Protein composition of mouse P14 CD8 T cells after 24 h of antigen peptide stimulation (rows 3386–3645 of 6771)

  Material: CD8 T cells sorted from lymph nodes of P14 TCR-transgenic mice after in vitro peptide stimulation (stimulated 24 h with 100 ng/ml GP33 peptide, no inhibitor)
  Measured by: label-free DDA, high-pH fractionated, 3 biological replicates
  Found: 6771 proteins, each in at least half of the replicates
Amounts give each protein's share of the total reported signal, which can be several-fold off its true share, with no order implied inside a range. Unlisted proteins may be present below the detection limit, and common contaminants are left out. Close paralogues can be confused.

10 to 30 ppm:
gene,protein
Abcc1,Multidrug resistance-associated protein 1
Abr,Active breakpoint cluster region-related protein
Abt1,Activator of basal transcription 1
Acap2,"Arf-GAP with coiled-coil, ANK repeat and PH domain-containing protein 2"
Acp5,Tartrate-resistant acid phosphatase type 5
Acsl3,Fatty acid CoA ligase Acsl3
Aldh16a1,Aldehyde dehydrogenase family 16 member A1
Aldh7a1,Alpha-aminoadipic semialdehyde dehydrogenase
Alkbh3,Alpha-ketoglutarate-dependent dioxygenase alkB homolog 3
Ankrd13a,Ankyrin repeat domain-containing protein 13A
Anxa4,Annexin A4
Ap1s1,AP-1 complex subunit sigma-1A
Ap3s1,AP-3 complex subunit sigma-1
Apaf1,Apoptotic protease-activating factor 1
Apip,Methylthioribulose-1-phosphate dehydratase
Araf,Serine/threonine-protein kinase A-Raf
Arfgef2,Brefeldin A-inhibited guanine nucleotide-exchange protein 2
Arhgef18,Rho guanine nucleotide exchange factor 18
Aspscr1,Tether containing UBX domain for GLUT4
Atg5,Autophagy protein 5
Atp1a4,Sodium/potassium-transporting ATPase subunit alpha-4
Atp5me,"ATP synthase F(0) complex subunit e, mitochondrial"
Bak1,Bcl-2 homologous antagonist/killer
Bcl2l1,Bcl-2-like protein 1
Bicra,BRD4-interacting chromatin-remodeling complex-associated protein
Bphl,Serine hydrolase BPHL
Bud13,BUD13 homolog
Casp2,Caspase-2
Ccdc134,Coiled-coil domain-containing protein 134
Ccdc88c,Protein Daple
Cdca7,Cell division cycle-associated protein 7
Cds2,Phosphatidate cytidylyltransferase 2
Cetn2,Centrin-2
Cgas,Cyclic GMP-AMP synthase
Chtf18,Chromosome transmission fidelity protein 18 homolog
Cmpk2,"UMP-CMP kinase 2, mitochondrial"
Commd4,COMM domain-containing protein 4
Coro2a,Coronin-2A
Cpsf7,Cleavage and polyadenylation specificity factor subunit 7
Crip2,Cysteine-rich protein 2
Crot,Peroxisomal carnitine O-octanoyltransferase
Crybg1,Crystallin beta-gamma domain containing 1
Cul4a,Cullin-4A
Cux1,Homeobox protein cut-like 1
Cwf19l2,CWF19-like protein 2
Cyth1,Cytohesin-1
Dennd10,DENN domain-containing protein 10
Dhrs4,Dehydrogenase/reductase SDR family member 4
Dhx35,Probable ATP-dependent RNA helicase DHX35
Dna2,DNA replication ATP-dependent helicase/nuclease DNA2
Dnajb4,DnaJ homolog subfamily B member 4
Dnajb5,DnaJ homolog subfamily B member 5
Dnajc15,DnaJ homolog subfamily C member 15
Dnph1,5-hydroxymethyl-dUMP N-hydrolase
Dusp12,Dual specificity protein phosphatase 12
Dvl2,Segment polarity protein dishevelled homolog DVL-2
Ech1,"Delta(3,5)-Delta(2,4)-dienoyl-CoA isomerase, mitochondrial"
Ethe1,"Persulfide dioxygenase ETHE1, mitochondrial"
Ets1,Protein C-ets-1
Etv6,Transcription factor ETV6
Exog,"Nuclease EXOG, mitochondrial"
Fam76b,Protein FAM76B
Fdft1,Squalene synthase
Fhip2a,FHF complex subunit HOOK interacting protein 2A
Firrm,FIGNL1-interacting regulator of recombination and mitosis
Fnbp4,Formin-binding protein 4
Focad,Focadhesin
Fscn1,Fascin
Gadd45gip1,Large ribosomal subunit protein mL64
Gga3,ADP-ribosylation factor-binding protein GGA3
Ggct,Gamma-glutamylcyclotransferase
Golga5,Golgin subfamily A member 5
Gon4l,GON-4-like protein
Gopc,Golgi-associated PDZ and coiled-coil motif-containing protein
Gosr1,Golgi SNAP receptor complex member 1
Gtf3c4,General transcription factor 3C polypeptide 4
Hars2,"Histidine--tRNA ligase, mitochondrial"
Haus4,HAUS augmin-like complex subunit 4
Hddc2,5'-deoxynucleotidase HDDC2
Heatr6,HEAT repeat-containing protein 6
Hexa,Beta-hexosaminidase subunit alpha
Hira,Protein HIRA
Hjurp,Holliday junction recognition protein
Hmces,Abasic site processing protein HMCES
Hook1,Protein Hook homolog 1
Hsd17b8,(3R)-3-hydroxyacyl-CoA dehydrogenase
Iba57,"Iron-sulfur cluster assembly factor IBA57, mitochondrial"
Inf2,Inverted formin-2
Irf9,Interferon regulatory factor 9
Itch,E3 ubiquitin-protein ligase Itchy
Itgav,Integrin alpha-V
Katna1,Katanin p60 ATPase-containing subunit A1
Kdm1b,Lysine-specific histone demethylase 1B
Kdm4c,Lysine-specific demethylase 4C
Kdm5a,Lysine-specific demethylase 5A
Kif13b,Kinesin-like protein
Kif21b,Kinesin-like protein KIF21B
Kras,GTPase KRas
Lamtor1,Ragulator complex protein LAMTOR1
Larp1b,La ribonucleoprotein 1B
Lin7c,Protein lin-7 homolog C
Llgl1,Lethal(2) giant larvae protein homolog 1
Lrch4,Leucine-rich repeat and calponin homology domain-containing protein 4
Lypla1,Acyl-protein thioesterase 1
Man1a2,"Mannosyl-oligosaccharide 1,2-alpha-mannosidase IB"
Maoa,Amine oxidase [flavin-containing] A
Map2k7,Dual specificity mitogen-activated protein kinase kinase 7
Map4k2,Mitogen-activated protein kinase kinase kinase kinase 2
Mapk9,Mitogen-activated protein kinase 9
Mars2,"Methionine--tRNA ligase, mitochondrial"
Mavs,Mitochondrial antiviral-signaling protein
Maz,Myc-associated zinc finger protein
Mccc2,"Methylcrotonoyl-CoA carboxylase beta chain, mitochondrial"
Mcrs1,Microspherule protein 1
Med24,Mediator of RNA polymerase II transcription subunit 24
Med27,Mediator of RNA polymerase II transcription subunit 27
Mettl26,Methyltransferase-like 26
Mier1,Mesoderm induction early response protein 1
Mlf2,Myeloid leukemia factor 2
Mmgt1,ER membrane protein complex subunit 5
Mon2,Protein MON2 homolog
Mpi,Mannose-6-phosphate isomerase
Mrpl10,Large ribosomal subunit protein uL10m
Mrpl2,Large ribosomal subunit protein uL2m
Mrpl28,Large ribosomal subunit protein bL28m
Mrpl30,Large ribosomal subunit protein uL30m
Mrpl38,Large ribosomal subunit protein mL38
Mrpl4,Large ribosomal subunit protein uL4m
Mrpl49,Large ribosomal subunit protein mL49
Mrpl57,Large ribosomal subunit protein mL63
Mrps34,Small ribosomal subunit protein mS34
Mtbp,Mdm2-binding protein
Mtmr1,Phosphatidylinositol-3-phosphate phosphatase MTMR1
Mtmr12,Myotubularin-related protein 12
Mtmr3,"Phosphatidylinositol-3,5-bisphosphate 3-phosphatase MTMR3"
Mtmr6,"Phosphatidylinositol-3,5-bisphosphate 3-phosphatase MTMR6"
Myd88,Myeloid differentiation primary response protein MyD88
Nanp,N-acylneuraminate-9-phosphatase
Ncoa2,Nuclear receptor coactivator 2
Ndufa6,NADH dehydrogenase [ubiquinone] 1 alpha subcomplex subunit 6
Ndufb3,NADH dehydrogenase [ubiquinone] 1 beta subcomplex subunit 3
Nfyb,Nuclear transcription factor Y subunit beta
Nfyc,Nuclear transcription factor Y subunit gamma
Nufip1,FMR1-interacting protein NUFIP1
Orc6,Origin recognition complex subunit 6
Oxsm,"3-oxoacyl-[acyl-carrier-protein] synthase, mitochondrial"
Papss1,Bifunctional 3'-phosphoadenosine 5'-phosphosulfate synthase 1
Parp4,Protein mono-ADP-ribosyltransferase PARP4
Patl1,Protein PAT1 homolog 1
Pcif1,mRNA (2'-O-methyladenosine-N(6)-)-methyltransferase
Pcyt1a,Choline-phosphate cytidylyltransferase A
Pelo,Protein pelota homolog
Pex3,Peroxisomal biogenesis factor 3
Pex5,Peroxisomal targeting signal 1 receptor
Pfdn1,Prefoldin subunit 1
Pgrmc1,Membrane-associated progesterone receptor component 1
Phf10,PHD finger protein 10
Phf8,Histone lysine demethylase PHF8
Phrf1,PHD and RING finger domain-containing protein 1
Pias4,E3 SUMO-protein ligase PIAS4
Pkn2,Serine/threonine-protein kinase N2
Plbd2,Putative phospholipase B-like 2
Pld3,5'-3' exonuclease PLD3
Pmm1,Phosphomannomutase 1
Pms1,"PMS1 homolog 1, mismatch repair system component"
Pms2,Mismatch repair endonuclease PMS2
Polr1f,DNA-directed RNA polymerase I subunit RPA43
Polr2i,DNA-directed RNA polymerase II subunit RPB9
Pon2,Serum paraoxonase/arylesterase 2
Ppm1a,Protein phosphatase 1A
Ppp1r21,Protein phosphatase 1 regulatory subunit 21
Prc1,Protein regulator of cytokinesis 1
Prkrip1,PRKR-interacting protein 1
Prr14l,Proline rich 14-like
Prrc1,Protein PRRC1
Prune1,Exopolyphosphatase PRUNE1
Ptgr2,Prostaglandin reductase 2
Pwwp3a,PWWP domain-containing DNA repair factor 3A
Q8BGC1,UPF0489 protein C5orf22 homolog
Rab4b,Ras-related protein Rab-4B
Rab5a,Ras-related protein Rab-5A
Rabep1,Rab GTPase-binding effector protein 1
Rabep2,Rab GTPase-binding effector protein 2
Rabggtb,Geranylgeranyl transferase type-2 subunit beta
Rabif,Guanine nucleotide exchange factor MSS4
Rad51ap1,RAD51-associated protein 1
Rad54l2,Helicase ARIP4
Rasa1,Ras GTPase-activating protein 1
Rcsd1,CapZ-interacting protein
Rfk,Riboflavin kinase
Rgs10,Regulator of G-protein signaling 10
Rheb,GTP-binding protein Rheb
Rictor,Rapamycin-insensitive companion of mTOR
Rnf126,E3 ubiquitin-protein ligase RNF126
Rpp40,Ribonuclease P protein subunit p40
Rraga,Ras-related GTP-binding protein A
Saraf,Store-operated calcium entry-associated regulatory factor
Secisbp2,Selenocysteine insertion sequence-binding protein 2
Senp1,Sentrin-specific protease 1
Sephs2,"Selenide, water dikinase 2"
Setd2,Histone-lysine N-methyltransferase SETD2
Setd7,Histone-lysine N-methyltransferase SETD7
Sf3b5,Splicing factor 3B subunit 5
Sipa1,Signal-induced proliferation-associated protein 1
Slc38a1,Sodium-coupled neutral amino acid symporter 1
Smarca2,SWI/SNF-related matrix-associated actin-dependent regulator of chromatin subfamily A member 2
Smarcd1,SWI/SNF-related matrix-associated actin-dependent regulator of chromatin subfamily D member 1
Snap47,Synaptosomal-associated protein 47
Snip1,Smad nuclear-interacting protein 1
Snx17,Sorting nexin-17
Sp140,Sp140 nuclear body protein
Spart,Spartin
Sphk2,Sphingosine kinase 2
Spty2d1,Protein SPT2 homolog
Stam,Signal transducing adapter molecule 1
Stambp,STAM-binding protein
Stambpl1,AMSH-like protease
Stim2,Stromal interaction molecule 2
Stn1,CST complex subunit STN1
Stx18,Syntaxin-18
Stx7,Syntaxin-7
Stxbp3,Syntaxin-binding protein 3
Tagap,T-cell activation Rho GTPase-activating protein
Tbk1,Serine/threonine-protein kinase TBK1
Tcf25,Ribosome quality control complex subunit TCF25
Tecpr1,Tectonin beta-propeller repeat-containing protein 1
Terf2,Telomeric repeat-binding factor 2
Tmx4,Thioredoxin-related transmembrane protein 4
Tnfaip3,Tumor necrosis factor alpha-induced protein 3
Tnfrsf18,Tumor necrosis factor receptor superfamily member 18
Tnfrsf9,Tumor necrosis factor receptor superfamily member 9
Tnip1,TNFAIP3-interacting protein 1
Tox4,TOX high mobility group box family member 4
Tp53rkb,EKC/KEOPS complex subunit Tp53rkb
Trappc12,Trafficking protein particle complex subunit 12
Trappc4,Trafficking protein particle complex subunit 4
Trim30a,Tripartite motif-containing protein 30A
Trir,Telomerase RNA component interacting RNase
Trmt10a,tRNA methyltransferase 10 homolog A
Tstd2,Thiosulfate sulfurtransferase/rhodanese-like domain-containing protein 2
Ttk,Dual specificity protein kinase TTK
Tut7,Terminal uridylyltransferase 7
Txnrd2,"Thioredoxin reductase 2, mitochondrial"
Ube2b,Ubiquitin-conjugating enzyme E2 B
Ube4a,Ubiquitin conjugation factor E4 A
Ubxn4,UBX domain-containing protein 4
Uimc1,BRCA1-A complex subunit RAP80
Uqcrb,Cytochrome b-c1 complex subunit 7
Use1,Vesicle transport protein USE1
Usp38,Ubiquitin carboxyl-terminal hydrolase 38
Vps4a,Vacuolar protein sorting-associated protein 4A
Vrk3,Serine/threonine-protein kinase VRK3
Xpnpep3,Xaa-Pro aminopeptidase 3
Yju2,Splicing factor YJU2
Zbtb11,Zinc finger and BTB domain-containing protein 11
Zbtb7a,Zinc finger and BTB domain-containing protein 7A
Zhx2,Zinc fingers and homeoboxes protein 2
Znf706,Zinc finger protein 706
Znf830,Zinc finger protein 830
Zzef1,Zinc finger ZZ-type and EF-hand domain-containing protein 1